# Proteome of wild-type Arabidopsis thaliana Col-0 rosettes at subjective dawn (ZT24) under constant light (rows 1–344 of 689)

Rosettes without roots were harvested from wild-type Columbia-0 Arabidopsis plants that had grown for 22 days in 12 h light / 12 h dark cycles and then stayed in continuous light. Collection took place at ZT24, which is subjective dawn: the lights stayed on, but the clock expects morning. The sample is part of a circadian time course designed to ask whether protein levels and phosphorylation oscillate, and whether they need the transcriptional clock, which is disabled in a CCA1-overexpressing comparison line.

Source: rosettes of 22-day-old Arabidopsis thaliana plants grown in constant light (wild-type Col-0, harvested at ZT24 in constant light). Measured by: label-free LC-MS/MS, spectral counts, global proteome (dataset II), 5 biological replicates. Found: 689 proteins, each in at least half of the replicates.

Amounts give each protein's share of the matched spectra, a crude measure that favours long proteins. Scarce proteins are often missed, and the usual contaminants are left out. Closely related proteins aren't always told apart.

Ribulose bisphosphate carboxylase large chain (rbcL); 4.3%
ATP synthase subunit beta, chloroplastic (atpB); 2%
Ribulose bisphosphate carboxylase/oxygenase activase, chloroplastic (RCA); 1.9%
5-methyltetrahydropteroyltriglutamate--homocysteine methyltransferase 1 (MS1); 1.3%
Transketolase-1, chloroplastic (TKL-1); 1%
ATP synthase subunit alpha, chloroplastic (atpA); 1%
Photosystem II CP47 reaction center protein (psbB); 1%
Chaperonin 60 subunit beta 1, chloroplastic (CPN60B1); 0.87%
Phosphoglycerate kinase 1, chloroplastic (PGK1); 0.85%
Ribulose bisphosphate carboxylase small subunit 2B, chloroplastic (RBCS-2B); 0.84%
Fructose-bisphosphate aldolase 2, chloroplastic (FBA2); 0.84%
Glyceraldehyde-3-phosphate dehydrogenase GAPB, chloroplastic (GAPB); 0.77%
Lipoxygenase 2, chloroplastic (LOX2); 0.77%
Ferredoxin-dependent glutamate synthase 1, chloroplastic/mitochondrial (GLU1); 0.76%
Glyceraldehyde-3-phosphate dehydrogenase GAPC2, cytosolic (GAPC2); 0.74%
Beta carbonic anhydrase 1, chloroplastic (BCA1); 0.7%
Oxygen-evolving enhancer protein 2-1, chloroplastic (PSBP1); 0.69%
Chaperonin 60 subunit alpha 1, chloroplastic (CPN60A1); 0.67%
Elongation factor 2 (LOS1); 0.67%
Ribulose bisphosphate carboxylase small subunit 1A, chloroplastic (RBCS-1A); 0.67%
Heat shock 70 kDa protein 1 (HSP70-1); 0.64%
Glycolate oxidase 2 (GLO2); 0.61%
Oxygen-evolving enhancer protein 1-1, chloroplastic (PSBO1); 0.61%
Glyceraldehyde-3-phosphate dehydrogenase GAPA1, chloroplastic (GAPA1); 0.61%
Aminomethyltransferase, mitochondrial (GDCST); 0.61%
Elongation factor Tu, chloroplastic (TUFA); 0.6%
GTP binding Elongation factor Tu family protein (At1g07920); 0.59%
Chaperone protein ClpC1, chloroplastic (CLPC1); 0.59%
Chlorophyll a-b binding protein CP26, chloroplastic (LHCB5); 0.58%
Serine hydroxymethyltransferase 1, mitochondrial (SHM1); 0.56%
Glutamine synthetase, chloroplastic/mitochondrial (GLN2); 0.54%
Chloroplast stem-loop binding protein of 41 kDa b, chloroplastic (CSP41B); 0.53%
Glycine dehydrogenase (decarboxylating) 1, mitochondrial (GLDP1); 0.53%
Photosystem II CP43 reaction center protein (psbC); 0.52%
Myrosinase 1 (TGG1); 0.51%
V-type proton ATPase catalytic subunit A (VHA-A); 0.47%
Glutamate--glyoxylate aminotransferase 1 (GGAT1); 0.47%
Phosphoribulokinase, chloroplastic (At1g32060); 0.46%
chlorophyll A/B binding protein 3 (AT1G29910.1); 0.46%, found in 4 of 5
ATP synthase gamma chain 1, chloroplastic (ATPC1); 0.45%
Photosystem I reaction center subunit II-2, chloroplastic (PSAD2); 0.44%
ATP synthase subunit beta-1, mitochondrial (At5g08670); 0.44%
Bifunctional enolase 2/transcriptional activator (ENO2); 0.44%
Adenosylhomocysteinase 1 (SAHH1); 0.44%
Myrosinase 2 (TGG2); 0.42%
Geranylgeranyl diphosphate reductase, chloroplastic (CHLP); 0.42%
Polyprotein of EF-Ts, chloroplastic (PETs); 0.4%
Photosystem II D2 protein (psbD); 0.4%
Fructose-bisphosphate aldolase 8, cytosolic (FBA8); 0.4%
Catalase-3 (CAT3); 0.4%
Calcium sensing receptor, chloroplastic (CAS); 0.4%
Photosystem I P700 chlorophyll a apoprotein A2 (psaB); 0.4%
Cytochrome f (petA); 0.4%
Ferredoxin--NADP reductase, leaf isozyme 1, chloroplastic (LFNR1); 0.39%
Phosphoenolpyruvate carboxylase 2 (PPC2); 0.38%
Glycerate dehydrogenase HPR, peroxisomal (HPR); 0.37%
Chlorophyll a-b binding protein 4, chloroplastic (LHCA4); 0.36%
Ferredoxin--NADP reductase, leaf isozyme 2, chloroplastic (LFNR2); 0.36%
Triosephosphate isomerase, cytosolic (CTIMC); 0.36%
Malate dehydrogenase 2, peroxisomal (PMDH2); 0.35%
Thiamine thiazole synthase, chloroplastic (THI1); 0.35%
Elongation factor G, chloroplastic (CPEFG); 0.35%
Sedoheptulose-1,7-bisphosphatase, chloroplastic (At3g55800); 0.34%
Fructose-1,6-bisphosphatase 1, chloroplastic (CFBP1); 0.33%
Beta carbonic anhydrase 2, chloroplastic (BCA2); 0.33%
Nodulin-related protein 2 (At1g13930); 0.33%
14-3-3-like protein GF14 chi (GRF1); 0.32%
Protein PLASTID TRANSCRIPTIONALLY ACTIVE 16, chloroplastic (PTAC16); 0.32%
Photosystem I P700 chlorophyll a apoprotein A1 (psaA); 0.31%
Cytosolic isocitrate dehydrogenase [NADP] (CICDH); 0.31%
Glutamate-1-semialdehyde 2,1-aminomutase 2, chloroplastic (GSA2); 0.31%
Photosystem II protein D1 (psbA); 0.31%
GDSL esterase/lipase ESM1 (ESM1); 0.31%
Glycolate oxidase 1 (GLO1); 0.3%
Serine--glyoxylate aminotransferase (AGT1); 0.3%
light harvesting complex photosystem II subunit 6 (AT1G15820.1); 0.3%
Heat shock 70 kDa protein 6, chloroplastic (HSP70-6); 0.3%
Fructose-bisphosphate aldolase 1, chloroplastic (FBA1); 0.3%
Photosystem I chlorophyll a/b-binding protein 3-1, chloroplastic (LHCA3); 0.29%
ATP-dependent zinc metalloprotease FTSH 2, chloroplastic (FTSH2); 0.29%
Malate dehydrogenase 1, mitochondrial (At1g53240); 0.29%
L-ascorbate peroxidase 1, cytosolic (APX1); 0.29%
ATP synthase subunit b, chloroplastic (atpF); 0.29%
Chlorophyll a-b binding protein CP29.1, chloroplastic (LHCB4.1); 0.29%
Tubulin beta-9 chain (TUBB9); 0.29%
20 kDa chaperonin, chloroplastic (CPN20); 0.29%
Cytochrome b6-f complex iron-sulfur subunit, chloroplastic (petC); 0.28%
Large ribosomal subunit protein uL3z (ARP1); 0.27%
Adenosine kinase 1 (ADK1); 0.27%
Polyketide cyclase/dehydrase and lipid transport superfamily protein (At4g23670); 0.27%
Catalase-2 (CAT2); 0.26%
ATP synthase subunit delta, chloroplastic (ATPD); 0.26%
Small ribosomal subunit protein bS1c (RPS1); 0.26%
Heat shock protein 90-3 (HSP90-3); 0.26%, found in 3 of 5
Malate dehydrogenase 1, cytoplasmic (MDH1); 0.25%
ADP,ATP carrier protein 1, mitochondrial (AAC1); 0.25%
Oxygen-evolving enhancer protein 3-1, chloroplastic (PSBQ1); 0.25%
ATP-dependent zinc metalloprotease FTSH 5, chloroplastic (FTSH5); 0.25%
Small ribosomal subunit protein uS2z (RPSaA); 0.24%
V-type proton ATPase subunit B3 (VHA-B3); 0.24%
Glycine-rich RNA-binding protein 7 (RBG7); 0.24%
Large ribosomal subunit protein uL6c (RPL6); 0.24%
Probable ribose-5-phosphate isomerase 3, chloroplastic (RPI3); 0.24%
Patellin-1 (PATL1); 0.24%
Glycine cleavage system H protein 3, mitochondrial (GDH3); 0.23%
Photosystem II 22 kDa protein, chloroplastic (PSBS); 0.23%
Peptidyl-prolyl cis-trans isomerase CYP20-3, chloroplastic (CYP20-3); 0.23%
2-Cys peroxiredoxin BAS1, chloroplastic (BAS1); 0.23%
Large ribosomal subunit protein uL4z (RPL4A); 0.23%
Heat shock 70 kDa protein BIP1 (BIP1); 0.23%
Pyrophosphate-energized vacuolar membrane proton pump 1 (AVP1); 0.22%
Chlorophyll a-b binding protein 3, chloroplastic (LHCB3); 0.22%
Photosystem II 10 kDa polypeptide, chloroplastic (PSBR); 0.22%
Chlorophyll a-b binding protein 6, chloroplastic (LHCA1); 0.22%
Large ribosomal subunit protein uL18z (RPL5A); 0.22%
RNA-binding protein CP29B, chloroplastic (CP29B); 0.22%
Monodehydroascorbate reductase 1, peroxisomal (MDAR1); 0.22%
ATP synthase epsilon chain, chloroplastic (atpE); 0.22%
Large ribosomal subunit protein uL5c (RPL5); 0.21%
Large ribosomal subunit protein uL6z/uL6y (RPL9B); 0.21%
Ribulose bisphosphate carboxylase small subunit 1B, chloroplastic (RBCS-1B); 0.21%
Heat shock protein 90-5, chloroplastic (HSP90-5); 0.21%
Tubulin alpha-6 chain (TUBA6); 0.21%, found in 4 of 5
S-adenosylmethionine synthase 4 (METK4); 0.21%
ATPase, F0 complex, subunit B/B', bacterial/chloroplast (At4g32260); 0.21%
Oxygen-evolving enhancer protein 1-2, chloroplastic (PSBO2); 0.21%
Uncharacterized protein At2g37660, chloroplastic (At2g37660); 0.2%
Photosystem I iron-sulfur center (psaC); 0.2%
Small ribosomal subunit protein eS6z (RPS6A); 0.2%
Stress-induced protein KIN2 (KIN2); 0.2%
Oxygen-evolving enhancer protein 3-2, chloroplastic (PSBQ2); 0.2%
Triosephosphate isomerase, chloroplastic (TIM); 0.2%
tubulin beta chain 2 (AT5G62690.1); 0.2%
Pyridoxal 5'-phosphate synthase subunit PDX1.1 (PDX11); 0.2%
ATPase 1, plasma membrane-type (AHA1); 0.2%
Chloroplast stem-loop binding protein of 41 kDa a, chloroplastic (CSP41A); 0.19%
Ketol-acid reductoisomerase, chloroplastic (At3g58610); 0.19%
Peroxiredoxin-2E, chloroplastic (PRXIIE); 0.19%
DEAD-box ATP-dependent RNA helicase 3, chloroplastic (RH3); 0.19%
Cysteine synthase 1 (OASA1); 0.19%
Magnesium-protoporphyrin IX monomethyl ester [oxidative] cyclase, chloroplastic (CRD1); 0.19%
Phospholipase D alpha 1 (PLDALPHA1); 0.18%
Eukaryotic initiation factor 4A-2 (TIF4A-2); 0.18%, found in 4 of 5
Large ribosomal subunit protein uL10y (RPP0B); 0.18%
Serine hydroxymethyltransferase 4 (SHM4); 0.18%
Nucleoside diphosphate kinase 1 (NDK1); 0.18%
Aconitate hydratase 3, mitochondrial (ACO3); 0.18%
Glutathione S-transferase F2 (GSTF2); 0.18%
Plasma membrane-associated cation-binding protein 1 (PCAP1); 0.18%
Thylakoid lumenal 29 kDa protein, chloroplastic (TL29); 0.18%
Photosystem I reaction center subunit XI, chloroplastic (PSAL); 0.18%
Magnesium-chelatase subunit ChlI-1, chloroplastic (CHLI1); 0.17%
Elongation factor 1-beta 2 (At5g19510); 0.17%
GTP-binding nuclear protein Ran-1 (RAN1); 0.17%
Endoplasmin homolog (HSP90-7); 0.16%
Glyceraldehyde-3-phosphate dehydrogenase GAPA2, chloroplastic (GAPA2); 0.16%
Large ribosomal subunit protein uL2z (RPL8A); 0.16%
Photosystem I reaction center subunit III, chloroplastic (PSAF); 0.16%
Actin-8 (ACT8); 0.16%, found in 3 of 5
Cytochrome b6 (petB); 0.16%
Fructose-bisphosphate aldolase 5, cytosolic (FBA5); 0.16%
Small ribosomal subunit protein uS3c (rps3); 0.16%
Small ribosomal subunit protein eS4z (RPS4A); 0.16%
Thioredoxin M1, chloroplastic (At1g03680); 0.16%
Superoxide dismutase [Fe] 1, chloroplastic (FSD1); 0.16%
Plastocyanin major isoform, chloroplastic (DRT112); 0.16%
Porphobilinogen deaminase, chloroplastic (HEMC); 0.16%
NADP-dependent glyceraldehyde-3-phosphate dehydrogenase (ALDH11A3); 0.15%
Protein TIC 62, chloroplastic (TIC62); 0.15%
Small ribosomal subunit protein eS8z (RPS8A); 0.15%
Dihydrolipoyl dehydrogenase 1, mitochondrial (LPD1); 0.15%
Phosphoglycerate kinase 3, cytosolic (PGK3); 0.15%
Glucose-1-phosphate adenylyltransferase large subunit 1, chloroplastic (ADG2); 0.15%
Small ribosomal subunit protein uS13z/uS13y/uS13x (RPS18A); 0.15%
Small ribosomal subunit protein uS7y (RPS5B); 0.15%
Peroxiredoxin Q, chloroplastic (PRXQ); 0.15%
Cell division control protein 48 homolog A (CDC48A); 0.15%
Glucose-1-phosphate adenylyltransferase small subunit, chloroplastic (APS1); 0.15%
Large ribosomal subunit protein bL27c (RPL27); 0.15%
Methylenetetrahydrofolate reductase (NADH) 1 (MTHFR1); 0.15%
Rhodanese-like domain-containing protein 4, chloroplastic (STR4); 0.15%
Peptidyl-prolyl cis-trans isomerase CYP19-1 (CYP19-1); 0.15%
Actin-7 (ACT7); 0.14%
Small ribosomal subunit protein uS5c (rps5); 0.14%
UTP--glucose-1-phosphate uridylyltransferase 2 (UGP2); 0.14%
Actin-2 (ACT2); 0.14%, found in 3 of 5
Heat shock 70 kDa protein 15 (HSP70-15); 0.14%
Protein TIC110, chloroplastic (TIC110); 0.14%
Photosystem I reaction center subunit VI-2, chloroplastic (PSAH2); 0.14%
Beta-glucosidase 23 (BGLU23); 0.14%
Chlorophyll a-b binding protein 2.2, chloroplastic (LHCB2.2); 0.14%
Trigger factor-like protein TIG, Chloroplastic (TIG); 0.14%
Protein THYLAKOID FORMATION 1, chloroplastic (THF1); 0.14%
Small ribosomal subunit protein uS17c (RPS17); 0.14%
Rieske (2Fe-2S) domain-containing protein (At1g71500); 0.14%
Biotin carboxylase, chloroplastic (CAC2); 0.14%
Photosystem I reaction center subunit IV A, chloroplastic (PSAE1); 0.14%
Protein MET1, chloroplastic (MET1); 0.14%
calmodulin 5 (AT2G27030.3); 0.14%
Malate dehydrogenase, chloroplastic (At3g47520); 0.14%
Small ribosomal subunit protein RACK1z (RACK1A); 0.13%
Photosystem I chlorophyll a/b-binding protein 2, chloroplastic (LHCA2); 0.13%
Probable elongation factor 1-gamma 2 (At1g57720); 0.13%
Nitrilase 1 (NIT1); 0.13%
Glutathione S-transferase F9 (GSTF9); 0.13%
Pectinesterase/pectinesterase inhibitor 3 (PME3); 0.13%
Ferredoxin--nitrite reductase, chloroplastic (NIR1); 0.13%
Aspartate aminotransferase, chloroplastic (ASP5); 0.13%
Mitochondrial phosphate carrier protein 3, mitochondrial (MPT3); 0.13%
Elongation factor 1-delta 1 (At1g30230); 0.13%
D-3-phosphoglycerate dehydrogenase 1, chloroplastic (PGDH1); 0.13%, found in 4 of 5
ACT domain-containing protein ACR11 (ACR11); 0.13%
Peptidyl-prolyl cis-trans isomerase CYP18-4 (CYP18-4); 0.13%
Reactive Intermediate Deaminase A, chloroplastic (RIDA); 0.13%, found in 4 of 5
GDP-mannose 3,5-epimerase (At5g28840); 0.13%
Large ribosomal subunit protein uL3c (RPL3A); 0.12%
Ankyrin repeat domain-containing protein 2A (AKR2A); 0.12%
Soluble inorganic pyrophosphatase 6, chloroplastic (PPA6); 0.12%
Small ribosomal subunit protein uS15z (RPS13A); 0.12%
Monodehydroascorbate reductase, chloroplastic/mitochondrial (MDAR5); 0.12%
Small ribosomal subunit protein uS5x (RPS2C); 0.12%
Protochlorophyllide reductase B, chloroplastic (PORB); 0.12%
Small ribosomal subunit protein uS11z (RPS14A); 0.12%
Phosphoglycerate kinase 2, chloroplastic (At1g56190); 0.12%
Translationally-controlled tumor protein 1 (TCTP1); 0.12%
FUNCTIONS IN: molecular_function unknown (AT3G63160.1); 0.12%
Large ribosomal subunit protein eL19x (RPL19A); 0.12%
Aquaporin PIP2-1 (PIP2-1); 0.12%
ATP synthase subunit alpha, mitochondrial (At2g07698); 0.11%, found in 3 of 5
Cysteine synthase, chloroplastic/chromoplastic (OASB); 0.11%
Small ribosomal subunit protein uS4z (RPS9B); 0.11%
NADPH-dependent alkenal/one oxidoreductase, chloroplastic (AOR); 0.11%
Small ribosomal subunit protein uS12z (RPS23A); 0.11%
Small ribosomal subunit protein cS22 (PSRP2); 0.11%
Large ribosomal subunit protein uL11z (RPL12A); 0.11%
ARM repeat superfamily protein (At3g62530); 0.11%
Ribulose-5-phosphate-3-epimerase, chloroplastic (RPE); 0.11%
Chlorophyll a-b binding protein CP29.2, chloroplastic (LHCB4.2); 0.11%
Delta-aminolevulinic acid dehydratase 1, chloroplastic (HEMB1); 0.11%
Large ribosomal subunit protein bL9c (RPL9); 0.11%
Large ribosomal subunit protein uL15c (RPL15); 0.11%
Large ribosomal subunit protein uL2cz/uL2cy (rpl2-A); 0.11%
Protein HHL1, chloroplastic (HHL1); 0.11%
Probable phosphoglucomutase, cytoplasmic 1 (At1g23190); 0.11%
unknown protein (At5g02160); 0.11%
Glycine-rich RNA-binding protein 8 (RBG8); 0.11%
V-type proton ATPase subunit C (VHA-C); 0.11%
LL-diaminopimelate aminotransferase, chloroplastic (DAP); 0.11%
Alcohol dehydrogenase class-3 (ADH2); 0.11%
Presequence protease 1, chloroplastic/mitochondrial (PREP1); 0.11%, found in 4 of 5
Photosystem I reaction center subunit IV B, chloroplastic (PSAE2); 0.11%
Photosystem I reaction center subunit N, chloroplastic (PSAN); 0.11%
2-methyl-6-phytyl-1,4-hydroquinone methyltransferase, chloroplastic (VTE3); 0.11%
Histone H2B.1 (At1g07790); 0.11%
Small ribosomal subunit protein uS9x (RPS16C); 0.1%
Large ribosomal subunit protein uL30y (RPL7B); 0.1%
Small ribosomal subunit protein uS4c (rps4); 0.1%
Large ribosomal subunit protein eL8z (RPL7AA); 0.1%
Peptidyl-prolyl cis-trans isomerase CYP38, chloroplastic (CYP38); 0.1%
Large ribosomal subunit protein eL18y (RPL18B); 0.1%
Large ribosomal subunit protein uL5z (RPL11A); 0.1%
2-phosphoglycolate phosphatase 1 (AT5G36700.1); 0.1%
Allene oxide synthase, chloroplastic (CYP74A); 0.1%
Small ribosomal subunit protein uS8z/uS8w (RPS15AA); 0.1%
V-type proton ATPase subunit E1 (VHA-E1); 0.1%, found in 4 of 5
Large ribosomal subunit protein uL1c (RPL1); 0.1%
Magnesium-chelatase subunit ChlD, chloroplastic (CHLD); 0.1%
LOCATED IN: thylakoid, chloroplast thylakoid membrane, chloroplast, chloroplast envelope (At3g47070); 0.099%
Magnesium protoporphyrin IX methyltransferase, chloroplastic (CHLM); 0.097%
Glycerophosphodiester phosphodiesterase GDPDL1 (GDPDL1); 0.097%
Glutathione S-transferase DHAR1, mitochondrial (DHAR1); 0.097%
Thioredoxin M4, chloroplastic (At3g15360); 0.096%
Heat shock 70 kDa protein 3 (HSP70-3); 0.096%
Large ribosomal subunit protein uL22z (RPL17A); 0.096%
Aspartyl protease AED3 (AED3); 0.096%
Alpha-glucan phosphorylase 2, cytosolic (PHS2); 0.096%
Protein of unknown function, DUF538 (At1g09310); 0.096%
Small ribosomal subunit protein uS3z (RPS3A); 0.095%, found in 4 of 5
Aquaporin PIP2-7 (PIP2-7); 0.095%
BIIDXI-like protein At5g11420 (At5g11420); 0.095%
rubredoxin family protein (AT5G17170.1); 0.095%
Plastid-lipid-associated protein 6, chloroplastic (PAP6); 0.095%
PYK10-binding protein 1 (PBP1); 0.093%
3-isopropylmalate dehydratase large subunit, chloroplastic (IIL1); 0.093%
Protein HIGH CHLOROPHYLL FLUORESCENCE PHENOTYPE 244, chloroplastic (HCF244); 0.092%
Protein REDUCED CHLOROPLAST COVERAGE 2 (REC2); 0.092%
Thioredoxin M2, chloroplastic (TRXM2); 0.092%
Translocase of chloroplast 159, chloroplastic (TOC159); 0.091%
Peptidyl-prolyl cis-trans isomerase CYP18-3 (CYP18-3); 0.091%
2-Cys peroxiredoxin BAS1-like, chloroplastic (At5g06290); 0.091%
Mitochondrial outer membrane protein porin 3 (VDAC3); 0.09%
Threonine synthase 1, chloroplastic (TS1); 0.09%
Triose phosphate/phosphate translocator TPT, chloroplastic (TPT); 0.089%
Beta carbonic anhydrase 4 (BCA4); 0.089%
Selenium-binding protein 2 (SBP2); 0.089%
Large ribosomal subunit protein bL31c (RPL31); 0.089%
Large ribosomal subunit protein eL27x (RPL27C); 0.088%
Large ribosomal subunit protein uL4c (RPL4); 0.088%
Putative elongation factor TypA-like SVR3, chloroplastic (SVR3); 0.087%
4-hydroxy-3-methylbut-2-en-1-yl diphosphate synthase (ferredoxin), chloroplastic (ISPG); 0.086%
Photosystem I reaction center subunit V, chloroplastic (PSAG); 0.086%
Photosystem II stability/assembly factor HCF136, chloroplastic (HCF136); 0.086%
Large ribosomal subunit protein uL13z (RPL13AA); 0.086%
Large ribosomal subunit protein uL24z (RPL26A); 0.085%
Protein BUNDLE SHEATH DEFECTIVE 2, chloroplastic (BSD2); 0.085%
Glutathione S-transferase F8, chloroplastic (GSTF8); 0.084%, found in 4 of 5
Actin-depolymerizing factor 3 (ADF3); 0.084%
Assimilatory sulfite reductase (ferredoxin), chloroplastic (SIR); 0.084%
Tubulin beta-5 chain (TUBB5); 0.084%
Large ribosomal subunit protein P2y (RPP2B); 0.084%, found in 4 of 5
Enoyl-[acyl-carrier-protein] reductase [NADH], chloroplastic (MOD1); 0.084%
Bifunctional inhibitor/lipid-transfer protein/seed storage 2S albumin superfamily protein (At2g10940); 0.082%
Annexin D1 (ANN1); 0.081%
Phosphoglucomutase, chloroplastic (PGMP); 0.081%
31 kDa ribonucleoprotein, chloroplastic (CP31A); 0.08%
PLAT domain-containing protein 1 (PLAT1); 0.08%
UPF0603 protein At1g54780, chloroplastic (At1g54780); 0.08%
Argininosuccinate synthase, chloroplastic (At4g24830); 0.079%
Mitochondrial dicarboxylate/tricarboxylate transporter DTC (DTC); 0.079%
Large ribosomal subunit protein uL14c (rpl14); 0.079%
PGR5-like protein 1A, chloroplastic (PGRL1A); 0.079%
GDSL esterase/lipase At1g29660 (At1g29660); 0.079%
Glutathione S-transferase U20 (GSTU20); 0.078%
5-methyltetrahydropteroyltriglutamate--homocysteine methyltransferase 2 (MS2); 0.078%
29 kDa ribonucleoprotein, chloroplastic (CP29A); 0.078%
Diaminopimelate decarboxylase 2, chloroplastic (LYSA2); 0.075%, found in 4 of 5
Aldehyde dehydrogenase family 2 member B4, mitochondrial (ALDH2B4); 0.075%, found in 4 of 5
Large ribosomal subunit protein eL24z (RPL24A); 0.075%
Adenine phosphoribosyltransferase 1, chloroplastic (APT1); 0.074%
Large ribosomal subunit protein eL14y (RPL14B); 0.074%, found in 4 of 5
Rubisco accumulation factor 1.1, chloroplastic (RAF1.1); 0.074%
Uncharacterized protein At5g02240 (At5g02240); 0.074%
ADP-ribosylation factor A1F (AT1G10630.1); 0.074%
14-3-3-like protein G-BOX factor 14 lambda (GRF6); 0.074%, found in 4 of 5
Glutamate-1-semialdehyde 2,1-aminomutase 1, chloroplastic (GSA1); 0.074%
2,3-bisphosphoglycerate-independent phosphoglycerate mutase 1 (PGM1); 0.074%, found in 4 of 5
Small ribosomal subunit protein uS5z (RPS2A); 0.073%
Peptide methionine sulfoxide reductase A4, chloroplastic (MSR4); 0.071%
Large ribosomal subunit protein eL6x (RPL6C); 0.07%, found in 3 of 5
RGG repeats nuclear RNA binding protein C (RGGC); 0.069%
Nucleoside diphosphate kinase III, chloroplastic/mitochondrial (NDPK3); 0.069%
UDP-D-apiose/UDP-D-xylose synthase 2 (AXS2); 0.069%
Thioredoxin F1, chloroplastic (At3g02730); 0.069%
Clathrin heavy chain 2 (CHC2); 0.069%

The most abundant proteins are those of photosynthesis and carbon fixation: the Rubisco large and small subunits, Rubisco activase, chloroplast ATP synthase, photosystem II core proteins CP47 and CP43, and Calvin–Benson cycle enzymes. Photorespiratory enzymes and the myrosinases TGG1 and TGG2, which break down glucosinolates, also rank high, as expected in Arabidopsis leaves. Because amounts are summed peptide peak areas, small proteins are under-represented compared with large ones.